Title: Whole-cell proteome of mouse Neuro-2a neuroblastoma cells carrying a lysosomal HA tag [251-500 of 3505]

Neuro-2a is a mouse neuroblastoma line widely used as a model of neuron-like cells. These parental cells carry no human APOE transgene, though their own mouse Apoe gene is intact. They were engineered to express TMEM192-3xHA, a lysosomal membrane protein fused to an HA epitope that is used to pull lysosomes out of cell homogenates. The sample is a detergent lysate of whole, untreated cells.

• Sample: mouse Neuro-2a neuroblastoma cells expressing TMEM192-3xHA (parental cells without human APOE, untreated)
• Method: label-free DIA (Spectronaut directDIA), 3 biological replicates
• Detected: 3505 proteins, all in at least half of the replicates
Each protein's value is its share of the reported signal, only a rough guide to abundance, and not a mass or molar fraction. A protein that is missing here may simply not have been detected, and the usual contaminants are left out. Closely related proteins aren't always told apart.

Ras-related C3 botulinum toxin substrate 1 (Rac1): 0.067%; Elongation factor 1-delta (Eef1d): 0.066%; Small nuclear ribonucleoprotein Sm D2 (Snrpd2): 0.065%; Large ribosomal subunit protein eL19 (Rpl19): 0.065%; Large ribosomal subunit protein eL30 (Rpl30): 0.065%; Malate dehydrogenase, cytoplasmic (Mdh1): 0.065%; Large ribosomal subunit protein eL22 (Rpl22): 0.065%; TAR DNA-binding protein 43 (Tardbp): 0.064%; Adenylate kinase 2, mitochondrial (Ak2): 0.064%; Phosphoglycerate mutase 1 (Pgam1): 0.063%; Large ribosomal subunit protein eL24 (Rpl24): 0.063%; Isocitrate dehydrogenase [NAD] subunit alpha, mitochondrial (Idh3a): 0.063%; Parkinson disease protein 7 homolog (Park7): 0.063%; Glucosidase 2 subunit beta (Prkcsh): 0.062%; Tyrosine--tRNA ligase, cytoplasmic (Yars1): 0.062%; Superoxide dismutase [Cu-Zn] (Sod1): 0.062%; Lysine--tRNA ligase (Kars1): 0.061%; Interleukin enhancer-binding factor 3 (Ilf3): 0.061%; Alanine--tRNA ligase, cytoplasmic (Aars1): 0.061%.
Large ribosomal subunit protein eL32 (Rpl32): 0.06%; Synaptic vesicle membrane protein VAT-1 homolog (Vat1): 0.06%; Sodium/potassium-transporting ATPase subunit alpha-1 (Atp1a1): 0.06%; Nucleoprotein TPR (Tpr): 0.06%; Cathepsin D (Ctsd): 0.06%; Heterogeneous nuclear ribonucleoprotein D0 (Hnrnpd): 0.06%; Pyruvate dehydrogenase E1 component subunit alpha, somatic form, mitochondrial (Pdha1): 0.059%; Cytoskeleton-associated protein 4 (Ckap4): 0.059%; ATP synthase peripheral stalk subunit d, mitochondrial (Atp5pd): 0.059%; Phosphoglycerate kinase 1 (Pgk1): 0.059%; Large ribosomal subunit protein eL28 (Rpl28): 0.059%; Far upstream element-binding protein 1 (Fubp1): 0.059%; Ras-related protein Rap-1A (Rap1a): 0.059%; Coronin-1C (Coro1c): 0.058%; Aspartate--tRNA ligase, cytoplasmic (Dars1): 0.058%; Acetyl-CoA acetyltransferase, mitochondrial (Acat1): 0.058%; Drebrin (Dbn1): 0.058%; Adenosine 5'-monophosphoramidase HINT1 (Hint1): 0.057%; Electron transfer flavoprotein subunit beta (Etfb): 0.057%.
Stathmin-2 (Stmn2): 0.057%; Bifunctional purine biosynthesis protein ATIC (Atic): 0.056%; Basigin (Bsg): 0.056%; Heat shock protein 75 kDa, mitochondrial (Trap1): 0.056%; Small ribosomal subunit protein eS26 (Rps26): 0.056%; GTP-binding nuclear protein Ran (Ran): 0.055%; Neural cell adhesion molecule 1 (Ncam1): 0.055%; Myelin expression factor 2 (Myef2): 0.055%; Serine--tRNA ligase, cytoplasmic (Sars1): 0.055%; Large ribosomal subunit protein uL13 (Rpl13a): 0.054%; Protein SET (Set): 0.054%; Fumarate hydratase, mitochondrial (Fh): 0.054%; Serine/arginine repetitive matrix protein 2 (Srrm2): 0.054%; Beta-actin-like protein 2 (Actbl2): 0.053%; Ubiquitin-conjugating enzyme E2 N (Ube2n): 0.053%; Small ribosomal subunit protein eS12 (Rps12): 0.053%; Asparagine--tRNA ligase, cytoplasmic (Nars1): 0.052%; Large ribosomal subunit protein uL29 (Rpl35): 0.052%; Enhancer of rudimentary homolog (Erh): 0.052%.
Profilin-1 (Pfn1): 0.052%; Eukaryotic translation initiation factor 4B (Eif4b): 0.052%; Cytochrome c oxidase subunit 5A, mitochondrial (Cox5a): 0.052%; Myosin light polypeptide 6 (Myl6): 0.051%; Small nuclear ribonucleoprotein Sm D3 (Snrpd3): 0.05%; Transgelin-3 (Tagln3): 0.05%; ATP synthase F(1) complex subunit gamma, mitochondrial (Atp5f1c): 0.05%; Calumenin (Calu): 0.049%; Chromobox protein homolog 3 (Cbx3): 0.049%; Succinyl-CoA:3-ketoacid coenzyme A transferase 1, mitochondrial (Oxct1): 0.049%; Fatty acid-binding protein 5 (Fabp5): 0.049%; Alpha-actinin-4 (Actn4): 0.049%; Hexokinase-1 (Hk1): 0.049%; Serine/threonine-protein phosphatase 2A 65 kDa regulatory subunit A alpha isoform (Ppp2r1a): 0.049%; Arginine--tRNA ligase, cytoplasmic (Rars1): 0.049%; THO complex subunit 4 (Alyref): 0.048%; Small ribosomal subunit protein uS12 (Rps23): 0.048%; Proliferation marker protein Ki-67 (Mki67): 0.048%; Importin subunit beta-1 (Kpnb1): 0.048%.
RNA-binding protein Raly (Raly): 0.048%; RNA-binding protein 14 (Rbm14): 0.048%; Ferritin light chain 1 (Ftl1): 0.048%; Peroxiredoxin-6 (Prdx6): 0.047%; Proteasome subunit alpha type-1 (Psma1): 0.047%; Nascent polypeptide-associated complex subunit alpha, muscle-specific form (Naca): 0.047%; Annexin A6 (Anxa6): 0.047%; Heterogeneous nuclear ribonucleoprotein A0 (Hnrnpa0): 0.047%; Small ribosomal subunit protein eS27-like (Rps27l): 0.047%; Protein S100-A6 (S100a6): 0.046%; Integrin beta-1 (Itgb1): 0.046%; DNA replication licensing factor MCM6 (Mcm6): 0.046%; Lamin-B2 (Lmnb2): 0.046%; Elongation factor Tu, mitochondrial (Tufm): 0.046%; E3 SUMO-protein ligase RanBP2 (Ranbp2): 0.046%; Endoplasmic reticulum resident protein 29 (Erp29): 0.046%; Large ribosomal subunit protein eL42 (Rpl36a): 0.045%; Large ribosomal subunit protein eL15 (Rpl15): 0.045%; Eukaryotic translation initiation factor 4 gamma 1 (Eif4g1): 0.045%.
RNA-binding protein 3 (Rbm3): 0.045%; Non-selective voltage-gated ion channel VDAC3 (Vdac3): 0.045%; Small ribosomal subunit protein eS17 (Rps17): 0.045%; Filamin-B (Flnb): 0.044%; Bifunctional methylenetetrahydrofolate dehydrogenase/cyclohydrolase, mitochondrial (Mthfd2): 0.044%; Splicing factor 3B subunit 1 (Sf3b1): 0.044%; Nucleolar and coiled-body phosphoprotein 1 (Nolc1): 0.044%; U1 small nuclear ribonucleoprotein 70 kDa (Snrnp70): 0.044%; High mobility group protein B1 (Hmgb1): 0.044%; Bcl-2-associated transcription factor 1 (Bclaf1): 0.043%; 14-3-3 protein epsilon (Ywhae): 0.043%; Thioredoxin (Txn): 0.043%; Cytochrome c oxidase subunit 2 (Mtco2): 0.043%; Heterogeneous nuclear ribonucleoprotein Q (Syncrip): 0.043%; Isocitrate dehydrogenase [NADP], mitochondrial (Idh2): 0.042%; Ras GTPase-activating protein-binding protein 1 (G3bp1): 0.042%; Proteasome subunit alpha type-7 (Psma7): 0.042%; Spermidine synthase (Srm): 0.042%; Ras-related protein Rab-1A (Rab1a): 0.042%.
DNA topoisomerase 1 (Top1): 0.042%; Filamin-C (Flnc): 0.042%; Nuclear mitotic apparatus protein 1 (Numa1): 0.042%; SAP domain-containing ribonucleoprotein (Sarnp): 0.042%; Ran GTPase-activating protein 1 (Rangap1): 0.042%; ATP synthase F(0) complex subunit e, mitochondrial (Atp5me): 0.042%; Succinate dehydrogenase [ubiquinone] iron-sulfur subunit, mitochondrial (Sdhb): 0.041%; Adenine phosphoribosyltransferase (Aprt): 0.041%; DnaJ homolog subfamily B member 11 (Dnajb11): 0.041%; RNA cytosine C(5)-methyltransferase NSUN2 (Nsun2): 0.04%; Neuromodulin (Gap43): 0.04%; Ubiquitin-like FUBI-ribosomal protein eS30 fusion protein (Fau): 0.04%; Ribosomal L1 domain-containing protein 1 (Rsl1d1): 0.04%; Non-histone chromosomal protein HMG-17 (Hmgn2): 0.04%; Thioredoxin-dependent peroxide reductase, mitochondrial (Prdx3): 0.04%; Myosin regulatory light chain 12B (Myl12b): 0.04%; ATP synthase F(0) complex subunit f, mitochondrial (Atp5mf): 0.04%; CDGSH iron-sulfur domain-containing protein 1 (Cisd1): 0.04%; UDP-glucose:glycoprotein glucosyltransferase 1 (Uggt1): 0.04%.
Poly [ADP-ribose] polymerase 1 (Parp1): 0.04%; Ran-specific GTPase-activating protein (Ranbp1): 0.039%; Ras-related protein Rab-11B (Rab11b): 0.039%; Tropomyosin alpha-4 chain (Tpm4): 0.039%; Aminoacyl tRNA synthase complex-interacting multifunctional protein 1 (Aimp1): 0.039%; CCHC-type zinc finger nucleic acid binding protein (Cnbp): 0.039%; Mitochondrial 10-formyltetrahydrofolate dehydrogenase (Aldh1l2): 0.039%; RNA-splicing ligase RtcB homolog (Rtcb): 0.039%; Eukaryotic translation initiation factor 3 subunit B (Eif3b): 0.039%; Dihydropyrimidinase-related protein 2 (Dpysl2): 0.039%; Histone-binding protein RBBP4 (Rbbp4): 0.038%; V-type proton ATPase subunit B, brain isoform (Atp6v1b2): 0.038%; Phosphoserine aminotransferase (Psat1): 0.038%; Cytochrome c oxidase subunit 5B, mitochondrial (Cox5b): 0.038%; Serine/arginine-rich splicing factor 4 (Srsf4): 0.038%; Kinectin (Ktn1): 0.038%; Long-chain-fatty-acid--CoA ligase 4 (Acsl4): 0.038%; ATPase family AAA domain-containing protein 3A (Atad3a): 0.037%; Eukaryotic translation initiation factor 4H (Eif4h): 0.037%.
Cytochrome b-c1 complex subunit Rieske, mitochondrial (Uqcrfs1): 0.037%; Electron transfer flavoprotein subunit alpha, mitochondrial (Etfa): 0.037%; Dihydrolipoyllysine-residue acetyltransferase component of pyruvate dehydrogenase complex, mitochondrial (Dlat): 0.037%; Guanine nucleotide-binding protein G(I)/G(S)/G(T) subunit beta-2 (Gnb2): 0.036%; Splicing factor 3A subunit 1 (Sf3a1): 0.036%; Radixin (Rdx): 0.036%; PC4 and SFRS1-interacting protein (Psip1): 0.036%; DNA replication licensing factor MCM3 (Mcm3): 0.036%; Large ribosomal subunit protein eL29 (Rpl29): 0.036%; Pre-mRNA-processing-splicing factor 8 (Prpf8): 0.036%; Nucleosome assembly protein 1-like 1 (Nap1l1): 0.036%; Large ribosomal subunit protein bL12m (Mrpl12): 0.036%; Leucine--tRNA ligase, cytoplasmic (Lars1): 0.036%; 14-3-3 protein eta (Ywhah): 0.035%; Rab GDP dissociation inhibitor beta (Gdi2): 0.035%; Proliferating cell nuclear antigen (Pcna): 0.035%; ATP-dependent RNA helicase DHX15 (Dhx15): 0.035%; U5 small nuclear ribonucleoprotein 200 kDa helicase (Snrnp200): 0.035%; Tubulin beta-6 chain (Tubb6): 0.035%.
Dihydrolipoyl dehydrogenase, mitochondrial (Dld): 0.035%; ATP synthase F(1) complex subunit delta, mitochondrial (Atp5f1d): 0.034%; Src substrate cortactin (Cttn): 0.034%; GrpE protein homolog 1, mitochondrial (Grpel1): 0.034%; Cytochrome c oxidase subunit 6C (Cox6c): 0.034%; Dihydropyrimidinase-related protein 1 (Crmp1): 0.034%; Myosin-11 (Myh11): 0.034%; Prolyl 4-hydroxylase subunit alpha-2 (P4ha2): 0.034%; Small nuclear ribonucleoprotein-associated protein B (Snrpb/Snrpn): 0.034%; Rho-related GTP-binding protein RhoC (Rhoc): 0.034%; Poly(rC)-binding protein 3 (Pcbp3): 0.034%; Nucleolar protein 58 (Nop58): 0.033%; ATP-dependent RNA helicase DDX1 (Ddx1): 0.033%; Large ribosomal subunit protein eL21 (Rpl21): 0.033%; Hexokinase-2 (Hk2): 0.033%; Aldo-keto reductase family 1 member B1 (Akr1b1): 0.033%; Eukaryotic translation initiation factor 2 subunit 2 (Eif2s2): 0.033%; Alpha-internexin (Ina): 0.033%; Dihydrolipoyllysine-residue succinyltransferase component of 2-oxoglutarate dehydrogenase complex, mitochondrial (Dlst): 0.033%.
Glutaminase kidney isoform, mitochondrial (Gls): 0.033%; Vesicle-associated membrane protein-associated protein B (Vapb): 0.032%; Splicing factor U2AF 65 kDa subunit (U2af2): 0.032%; Acidic leucine-rich nuclear phosphoprotein 32 family member A (Anp32a): 0.032%; Dynactin subunit 2 (Dctn2): 0.032%; Peptidyl-prolyl cis-trans isomerase D (Ppid): 0.032%; Importin subunit alpha-1 (Kpna2): 0.032%; Pyruvate dehydrogenase E1 component subunit beta, mitochondrial (Pdhb): 0.032%; Multifunctional procollagen lysine hydroxylase and glycosyltransferase LH3 (Plod3): 0.032%; SWI/SNF-related matrix-associated actin-dependent regulator of chromatin subfamily A member 5 (Smarca5): 0.032%; Inorganic pyrophosphatase (Ppa1): 0.032%; Large ribosomal subunit protein eL20 (Rpl18a): 0.032%; Pre-mRNA-processing factor 19 (Prpf19): 0.032%; F-actin-capping protein subunit beta (Capzb): 0.032%; Heterogeneous nuclear ribonucleoprotein U-like protein 2 (Hnrnpul2): 0.031%; Apoptotic chromatin condensation inducer in the nucleus (Acin1): 0.031%; Eukaryotic translation initiation factor 3 subunit D (Eif3d): 0.031%; Secretogranin-2 (Scg2): 0.031%; Eukaryotic translation initiation factor 3 subunit C (Eif3c): 0.031%.
Structural maintenance of chromosomes protein 1A (Smc1a): 0.031%; Lupus La protein homolog (Ssb): 0.031%; Mitochondrial import receptor subunit TOM70 (Tomm70): 0.031%; Thymosin beta-10 (Tmsb10): 0.031%; Heterochromatin protein 1-binding protein 3 (Hp1bp3): 0.031%; Trifunctional enzyme subunit alpha, mitochondrial (Hadha): 0.031%; Glucose-6-phosphate isomerase (Gpi): 0.031%; BAG family molecular chaperone regulator 3 (Bag3): 0.031%; Regulator of chromosome condensation (Rcc1): 0.031%; Eukaryotic translation initiation factor 3 subunit I (Eif3i): 0.031%; Presequence protease, mitochondrial (Pitrm1): 0.031%; 28S rRNA (cytosine-C(5))-methyltransferase (Nop2): 0.031%; Chloride intracellular channel protein 1 (Clic1): 0.031%; Trifunctional enzyme subunit beta, mitochondrial (Hadhb): 0.03%; 26S proteasome regulatory subunit 7 (Psmc2): 0.03%; 26S proteasome regulatory subunit 4 (Psmc1): 0.03%; NADPH--cytochrome P450 reductase (Por): 0.03%; U1 small nuclear ribonucleoprotein A (Snrpa): 0.03%; Core histone macro-H2A.1 (Macroh2a1): 0.03%.
Elongation factor G, mitochondrial (Gfm1): 0.03%; Serine/threonine-protein phosphatase PP1-gamma catalytic subunit (Ppp1cc): 0.03%; Ras-related protein Rab-7a (Rab7a): 0.03%; Scaffold attachment factor B1 (Safb): 0.03%; Apoptosis inhibitor 5 (Api5): 0.03%; Cytochrome b-c1 complex subunit 2, mitochondrial (Uqcrc2): 0.03%; 116 kDa U5 small nuclear ribonucleoprotein component (Eftud2): 0.03%; DNA (cytosine-5)-methyltransferase 1 (Dnmt1): 0.03%; Large ribosomal subunit protein eL38 (Rpl38): 0.03%; ELAV-like protein 4 (Elavl4): 0.03%; Actin-related protein 3 (Actr3): 0.029%; Mannosyl-oligosaccharide glucosidase (Mogs): 0.029%; Aldehyde dehydrogenase X, mitochondrial (Aldh1b1): 0.029%; GTP-binding protein 4 (Gtpbp4): 0.029%; Succinate--CoA ligase [ADP/GDP-forming] subunit alpha, mitochondrial (Suclg1): 0.029%; ATP synthase peripheral stalk subunit F6, mitochondrial (Atp5pf): 0.029%; Polypyrimidine tract-binding protein 1 (Ptbp1): 0.029%; Ubiquitin-conjugating enzyme E2 variant 1 (Ube2v1): 0.029%; Serine/arginine-rich splicing factor 6 (Srsf6): 0.029%.
Golgin subfamily A member 3 (Golga3): 0.029%; MICOS complex subunit Mic19 (Chchd3): 0.028%; Myosin-10 (Myh10): 0.028%.